Title: Host proteins bound by rabies virus SAD strain P protein: S179P mutant versus wild type in HEK293T cells

Rabies virus phosphoprotein P binds host proteins to suppress interferon responses. Position 179 of P differs between the SAD strain (serine) and the CVS strain (proline). Pull-downs from human HEK293T cells with SAD P carrying the S179P substitution were compared with pull-downs using wild-type SAD P.

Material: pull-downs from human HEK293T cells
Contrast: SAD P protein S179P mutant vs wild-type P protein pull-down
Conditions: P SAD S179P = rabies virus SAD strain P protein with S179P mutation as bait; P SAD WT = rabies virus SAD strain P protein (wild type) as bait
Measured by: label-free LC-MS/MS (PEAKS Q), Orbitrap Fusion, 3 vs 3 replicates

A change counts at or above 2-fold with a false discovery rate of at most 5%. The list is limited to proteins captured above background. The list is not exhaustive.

Of 1048 proteins compared, 1 was higher and none lower in “P SAD S179P” than in “P SAD WT”.

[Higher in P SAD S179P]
gene,fold_change,consistent_replicates
STAT1,7.3×,3/3

STAT1, a transcription factor of the interferon signalling pathway, is recovered more with the S179P form than with wild-type P.